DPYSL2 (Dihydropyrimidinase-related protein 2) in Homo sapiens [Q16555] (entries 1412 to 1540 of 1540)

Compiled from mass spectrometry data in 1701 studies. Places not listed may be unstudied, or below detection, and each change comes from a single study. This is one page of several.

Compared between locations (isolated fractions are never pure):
  density fraction 8 vs fraction 1 — extracellular vesicles isolated by density gradient from postmortem brain tissue of individuals with Alzheimer's disease — 1.9× lower (n=5)
  immune-enriched vs tumor-enriched cellular neighborhood — archival FFPE triple-negative breast cancer tissue, laser-microdissected cellular neighborhoods — 1.9× higher (n=4)
  P1 subpopulation vs unfractionated bulk sEVs — Homo sapiens cardiac progenitor cells extracellular vesicles — 1.6× lower (n=4)
  nucleus vs cytosol, resting cells — Homo sapiens CD4+ T cells — 3.5× lower (n=3)
  membrane/organelle fraction vs cytosol, resting cells — Homo sapiens CD4+ T cells — 3.1× lower (n=3)
  artery vs adjacent parenchyma, non-demented control — Homo sapiens — 1.7× lower (n=4)
  isolated cerebral vessels vs bulk cortical tissue — cortical brain tissue of healthy adult humans — 23× lower (n=4)
  DCX-YFP high vs DCX-YFP negative cells, time point 1 — FACS-sorted cells from human cerebral organoids carrying a DCX-YFP reporter — 2× higher (n=3)
  DCX-YFP positive vs negative cells, time point 2 — FACS-sorted cells from human cerebral organoids carrying a DCX-YFP reporter — 3× higher (n=3)
  nucleus vs cytoplasm in mock-infected cells — Homo sapiens cultured cells — 10× lower (n=4)
  cultured fibroblasts vs cultured keratinocytes — Homo sapiens — 2.5× higher (n=5)
  embryonic stem cells vs foreskin fibroblasts — Homo sapiens — 2× lower (n=3)
  epithelium overlying fibroblastic foci vs IPF alveoli — laser-capture microdissected formalin-fixed lung tissue from humans — 1.9× lower (n=11)
  FOXJ1-positive vs FOXJ1-negative epithelium — laser-microdissected epithelial cells from human fallopian tube lesions and high-grade serous carcinoma — 1.5× higher (n=25)
  nuclear vs cytoplasmic fraction, mock-infected — Homo sapiens foreskin fibroblasts — 13× lower (n=3)
  tumor cell regions vs cancer-associated fibroblast regions — Homo sapiens — 4.8× lower (n=3)
  immortalized HCMEC/D3 cells vs primary HBMVEC — Homo sapiens — 1.9× lower (n=3)
  HCT116 vs HCT15 cells, both with BSA vehicle — Homo sapiens — 3.4× lower (n=6)
  nuclear fraction vs cytoplasmic fraction — Homo sapiens HEK293F cells — 5× lower (n=4)
  microsomes vs cell lysate — human HEK293T cells expressing cleavable epitope-tagged SEC61b — 1.4× lower (n=3)
  hepatic stellate cells vs hepatocytes — Homo sapiens — 44× higher (n=3)
  HT-29 cells vs iPSCs — Homo sapiens — 6.5× lower (n=3)
  hiPS cells vs HEK293 cells, both carrying inducible KRAB-dCas9 — Homo sapiens — 9.1× higher (n=3)
  neurites vs somata, wild-type ZNF804A — Homo sapiens iPSC-derived cortical neurons — 1.9× higher (n=5)
  KURAMOCHI vs OVSAHO cells — Homo sapiens — 2.2× lower (n=6)
  KURAMOCHI vs NIHOVCAR3 cells — Homo sapiens — 6.9× higher (n=6)
  KURAMOCHI vs CAOV3 cells — Homo sapiens — 2.1× lower (n=6)
  liver sinusoidal endothelial cells vs hepatocytes — Homo sapiens — 33× higher (n=3)
  MCF-7 vs HEK293 cells — Homo sapiens — 1.6× lower (n=3)
  monocytes vs CD8+ T cells — Homo sapiens — 8.5× higher (n=4)
  extracellular vesicle fraction vs soluble factor fraction — serum-free conditioned medium of human MRC5 lung fibroblasts — 2.6× lower (n=5)
  nucleus vs whole cell input — human neural stem cells — 2.3× lower (n=4)
  nucleus vs cytosol — human neural stem cells — 2.9× lower (n=4)
  hSYN1::dTomato+ neurons vs SOX2::EGFP+ progenitors at day 40 — Homo sapiens — 1.6× higher (n=3)
  hSYN1::dTomato+ neurons vs SOX2::EGFP+ progenitors at day 120 — Homo sapiens — 1.4× higher (n=3)
  ductal organoids vs exocrine tissue — Homo sapiens — 5.2× higher (n=2)
  islets vs exocrine tissue, non-pregnant — Homo sapiens — 2.5× higher (n=6)
  stroma vs tumor epithelium — Homo sapiens — 2.5× higher (n=15)
  large EVs vs small EVs, both from non-demented controls — Homo sapiens prefrontal cortex — 2.5× higher (n=3, technical repeats)
  regulatory T cells vs conventional CD4+ T cells — Homo sapiens — 2.3× higher (n=3)
  RKO cells vs iPSCs — Homo sapiens — 4.6× lower (n=3)
  skull vs vertebra — Homo sapiens — 1.8× higher (n=15)
  fibroblast-like synoviocytes vs mesenchymal stromal cells — Homo sapiens — 1.8× higher (n=5)
  extruded nanovesicles vs whole cell lysate — Homo sapiens trophectoderm stem cells — 9.3× lower (n=5)
  whole adipose tissue vs stromal vascular fraction — Homo sapiens — 2.2× lower (n=7)

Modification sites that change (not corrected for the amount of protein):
  K254 acetylation (Q16555): HDAC3 knockout with catalytically inactive HDAC3 vs wild type — human HAP1 cells — 1.7× lower (n=3)
  K480 acetylation (Q16555): HDAC3 knockout with catalytically inactive HDAC3 vs wild type — human HAP1 cells — 1.6× lower (n=3)
  S428 phosphorylation (Q16555): additional 10% serum (10 min) vs untreated — human SU-DHL-4 cells — 2.6× higher (n=4)
  S507 phosphorylation (Q16555): okadaic acid vs untreated — human retinal pigment epithelial cells — 1.9× higher (n=3)
  S517 phosphorylation (Q16555): USP7 inhibitor (2 h) vs untreated — human retinal pigment epithelial cells — 2.1× higher (n=3)
  S517 phosphorylation (Q16555): USP7 inhibitor (4 h) vs untreated — human retinal pigment epithelial cells — 2.9× higher (n=2)
  S517 phosphorylation (Q16555): okadaic acid vs untreated — human retinal pigment epithelial cells — 3.2× higher (n=3)
  S517 phosphorylation (Q16555): DYRK1A(WT)-SFB overexpression vs parental — human RPE-1 retinal pigment epithelial cells — 2.1× lower (n=4)
  S517 phosphorylation (Q16555): kinase-dead DYRK1A(K188R)-SFB vs wild-type DYRK1A-SFB overexpression — human RPE-1 retinal pigment epithelial cells — 2.3× higher (n=4)
  S518 phosphorylation (Q16555): 30 min anti-IgM stimulation vs unstimulated, both with DMSO solvent — human BL-2 Burkitt lymphoma cells — 1.7× lower (n=2)
  S518 phosphorylation (Q16555): 10% serum (10 min) vs untreated — human DLD-1 cells — 2.4× lower (n=4)
  S518 phosphorylation (Q16555): 10% serum (10 min) vs untreated — human HepG2 cells — 25× lower (n=4)
  S518 phosphorylation (Q16555): activation for 6 h vs unstimulated — human Jurkat T cells — 4.2× lower (n=3)
  S518 phosphorylation (Q16555): activation for 18 h vs unstimulated — human Jurkat T cells — 2.4× lower (n=3)
  S518 phosphorylation (Q16555): 10% serum (10 min) vs untreated — human ML-1 cells — 1.7× lower (n=4)
  S518 phosphorylation (Q16555): USP7 inhibitor (2 h) vs untreated — human retinal pigment epithelial cells — 2.3× higher (n=3)
  S518 phosphorylation (Q16555): USP7 inhibitor (4 h) vs untreated — human retinal pigment epithelial cells — 3.2× higher (n=2)
  S518 phosphorylation (Q16555): okadaic acid vs untreated — human retinal pigment epithelial cells — 3.4× higher (n=3)
  S518 phosphorylation (Q16555): DYRK1A(WT)-SFB overexpression vs parental — human RPE-1 retinal pigment epithelial cells — 1.9× lower (n=4)
  S518 phosphorylation (Q16555): kinase-dead DYRK1A(K188R)-SFB vs wild-type DYRK1A-SFB overexpression — human RPE-1 retinal pigment epithelial cells — 2× higher (n=4)
  S518 and/or T521 phosphorylation (Q16555): cisplatin for 24 h vs untreated, V5 control cells — human OVCAR5 ovarian cancer cells — quantified only in V5 cisplatin 24h (n=4)
  S522 phosphorylation (Q16555): 30 min anti-IgM stimulation vs unstimulated, both with DMSO solvent — human BL-2 Burkitt lymphoma cells — 1.6× lower (n=2)
  S522 phosphorylation (Q16555): 10% serum (10 min) vs untreated — human DLD-1 cells — 2.2× lower (n=4)
  S522 phosphorylation (Q16555): 10% serum (10 min) vs untreated — human HepG2 cells — 110× lower (n=4)
  S522 phosphorylation (Q16555): activation for 6 h vs unstimulated — human Jurkat T cells — 1.7× lower (n=3)
  S522 phosphorylation (Q16555): USP7 inhibitor (2 h) vs untreated — human retinal pigment epithelial cells — 1.7× higher (n=3)
  S522 phosphorylation (Q16555): USP7 inhibitor (4 h) vs untreated — human retinal pigment epithelial cells — 2.3× higher (n=2)
  S522 phosphorylation (Q16555): okadaic acid vs untreated — human retinal pigment epithelial cells — 2.3× higher (n=3)
  S522 phosphorylation (Q16555): DYRK1B-SFB overexpression (doxycycline, 36 h) vs DYRK1B control line — human RPE1 epithelial cells — 1.6× lower (n=2)
  S522 phosphorylation (Q16555): 2 µM rosiglitazone vs solvent control — differentiated human SGBS adipocytes at day 12 — 10× lower (n=4)
  S522 phosphorylation (Q16555): differentiated adipocytes (solvent) vs preadipocytes — differentiated human SGBS adipocytes at day 12 vs human SGBS preadipocytes — 7.1× higher (n=4)
  S537 phosphorylation (Q16555): okadaic acid vs untreated — human retinal pigment epithelial cells — 1.6× higher (n=3)
  S540 phosphorylation (Q16555): 10% serum (10 min) vs untreated — human MIA PaCa-2 cells — 18× higher (n=4)
  S540 phosphorylation (Q16555): okadaic acid vs untreated — human retinal pigment epithelial cells — 1.7× higher (n=3)
  S540 phosphorylation (Q16555): differentiated adipocytes (solvent) vs preadipocytes — differentiated human SGBS adipocytes at day 12 vs human SGBS preadipocytes — 8.6× higher (n=4)
  S542 phosphorylation (Q16555): HBSS starvation (1 h) vs fed DMEM — human A549 cells — 2.7× higher (n=6)
  S542 phosphorylation (Q16555): 10% serum (10 min) vs untreated — human BT-474 cells — 3.4× lower (n=4)
  S542 phosphorylation (Q16555): 10% serum (10 min) vs untreated — human DLD-1 cells — 2× lower (n=4)
  S542 phosphorylation (Q16555): 10% serum (10 min) vs untreated — human HaCaT cells — 2.4× lower (n=4)
  S542 phosphorylation (Q16555): 10% serum (10 min) vs untreated — human ML-1 cells — 2× lower (n=4)
  S542 phosphorylation (Q16555): lapatinib (24 h) vs DMSO — human OE19 oesophageal adenocarcinoma cells — 2.6× lower (n=3)
  S542 phosphorylation (Q16555): additional 10% serum (10 min) vs untreated — human SU-DHL-4 cells — 25× lower (n=4)
  S570 phosphorylation (Q16555): 10% serum (10 min) vs untreated — human DLD-1 cells — 3× higher (n=4)
  S570 phosphorylation (Q16555): 10% serum (10 min) vs untreated — human ML-1 cells — 2.6× higher (n=4)
  T13 phosphorylation (Q16555): 1 day vs 0 min of differentiation — human pluripotent stem cells differentiating into cerebral organoids — 1.6× lower (n=4)
  T13 phosphorylation (Q16555): 4 days vs 0 min of differentiation — human pluripotent stem cells differentiating into cerebral organoids — 4.1× lower (n=4)
  T13 phosphorylation (Q16555): 8 days vs 0 min of differentiation — human pluripotent stem cells differentiating into cerebral organoids — 4.1× lower (n=4)
  T458 phosphorylation (Q16555): 10% serum (10 min) vs untreated — human cardiac myocytes (HCM) in culture — 4.9× lower (n=4)
  T509 phosphorylation (Q16555): 30 min anti-IgM stimulation vs unstimulated, both with DMSO solvent — human BL-2 Burkitt lymphoma cells — 1.8× lower (n=2)
  T509 phosphorylation (Q16555): 10% serum (10 min) vs untreated — human cardiac myocytes (HCM) in culture — 1.6× lower (n=4)
  T509 phosphorylation (Q16555): osimertinib-resistant AZR4 vs sensitive parental, both treated with 50 nM osimertinib for 1 h — human H1975 lung adenocarcinoma cells — 1.6× lower (n=3)
  T509 phosphorylation (Q16555): activation for 15 min vs unstimulated — human Jurkat T cells — 1.5× lower (n=3)
  T509 phosphorylation (Q16555): activation for 6 h vs unstimulated — human Jurkat T cells — 2.5× lower (n=3)
  T509 phosphorylation (Q16555): MRTX1257 (24 h) vs DMSO — human MIA PaCa-2 pancreatic cancer cells — 1.4× lower (n=4)
  T509 phosphorylation (Q16555): z-VAD-FMK added to carfilzomib vs carfilzomib alone — human MM.1S multiple myeloma cells — 1.7× higher (n=3)
  T509 phosphorylation (Q16555): vvDD-IL2 vaccinia virus infection vs mock — human PANC-1 pancreatic carcinoma cells — 1.7× lower (n=4)
  T509 phosphorylation (Q16555): okadaic acid vs untreated — human retinal pigment epithelial cells — 1.9× higher (n=3)
  T509 phosphorylation (Q16555): DYRK1B-SFB overexpression (doxycycline, 36 h) vs DYRK1B control line — human RPE1 epithelial cells — 1.9× lower (n=2)
  T509 phosphorylation (Q16555): DYRK1A(WT)-SFB overexpression vs parental — human RPE-1 retinal pigment epithelial cells — 2.1× lower (n=4)
  T509 phosphorylation (Q16555): kinase-dead DYRK1A(K188R)-SFB vs wild-type DYRK1A-SFB overexpression — human RPE-1 retinal pigment epithelial cells — 1.6× higher (n=4)
  T509 phosphorylation (Q16555): 4 days vs 0 min of differentiation — human pluripotent stem cells differentiating into cerebral organoids — 1.6× lower (n=4)
  T512 phosphorylation (Q16555): 30 min anti-IgM stimulation vs unstimulated, both with DMSO solvent — human BL-2 Burkitt lymphoma cells — 1.9× lower (n=2)
  T512 phosphorylation (Q16555): MRTX1257 (24 h) vs DMSO — human MIA PaCa-2 pancreatic cancer cells — 1.5× lower (n=4)
  T512 phosphorylation (Q16555): DYRK1B-SFB overexpression (doxycycline, 36 h) vs DYRK1B control line — human RPE1 epithelial cells — 1.4× lower (n=2)
  T512 phosphorylation (Q16555): 4 days vs 0 min of differentiation — human pluripotent stem cells differentiating into cerebral organoids — 1.6× lower (n=4)
  T512 phosphorylation (Q16555): 8 days vs 0 min of differentiation — human pluripotent stem cells differentiating into cerebral organoids — 1.4× lower (n=4)
  T514 phosphorylation (Q16555): CT45 siRNA vs control siRNA, untreated — human 59M ovarian cancer cells — 1.6× higher (n=4)
  T514 phosphorylation (Q16555): 30 min anti-IgM stimulation vs unstimulated, both with DMSO solvent — human BL-2 Burkitt lymphoma cells — 1.9× lower (n=2)
  T514 phosphorylation (Q16555): CRP-XL (10 µg/ml, 5 min) vs resting — washed blood platelets from healthy adult volunteers — 1.8× lower (n=5)
  T514 phosphorylation (Q16555): activation for 6 h vs unstimulated — human Jurkat T cells — 2.1× lower (n=3)
  T514 phosphorylation (Q16555): activation for 18 h vs unstimulated — human Jurkat T cells — 2.4× lower (n=3)
  T514 phosphorylation (Q16555): 10% serum (10 min) vs untreated — human MIA PaCa-2 cells — 280× lower (n=4)
  T514 phosphorylation (Q16555): 18 nM carfilzomib (24 h) vs DMSO — human MM.1S multiple myeloma cells — 4× lower (n=3)
  T514 phosphorylation (Q16555): USP7 inhibitor (2 h) vs untreated — human retinal pigment epithelial cells — 1.6× higher (n=3)
  T514 phosphorylation (Q16555): USP7 inhibitor (4 h) vs untreated — human retinal pigment epithelial cells — 1.9× higher (n=2)
  T514 phosphorylation (Q16555): okadaic acid vs untreated — human retinal pigment epithelial cells — 1.9× higher (n=3)
  T514 phosphorylation (Q16555): DYRK1B-SFB overexpression (doxycycline, 36 h) vs DYRK1B control line — human RPE1 epithelial cells — 3.1× lower (n=2)
  T514 phosphorylation (Q16555): DYRK1A(WT)-SFB overexpression vs parental — human RPE-1 retinal pigment epithelial cells — 2.9× lower (n=4)
  T514 phosphorylation (Q16555): kinase-dead DYRK1A(K188R)-SFB vs wild-type DYRK1A-SFB overexpression — human RPE-1 retinal pigment epithelial cells — 2.3× higher (n=4)
  T514 phosphorylation (Q16555): 4 days vs 0 min of differentiation — human pluripotent stem cells differentiating into cerebral organoids — 1.4× lower (n=4)
  T521 phosphorylation (Q16555): 30 min anti-IgM stimulation vs unstimulated, both with DMSO solvent — human BL-2 Burkitt lymphoma cells — 1.9× lower (n=2)
  Y499 phosphotyrosine (Q16555): BTK L528W vs wild-type BTK, both DMSO-treated — human TMD8 lymphoma cells expressing BTK — 1.5× lower (n=2)
  Y499 phosphotyrosine (Q16555): pirtobrutinib vs DMSO in wild-type BTK cells — human TMD8 lymphoma cells expressing BTK — 1.6× lower (n=2)
  Y499 phosphotyrosine (Q16555): pirtobrutinib vs DMSO in BTK L528W cells — human TMD8 lymphoma cells expressing BTK — 1.7× lower (n=3)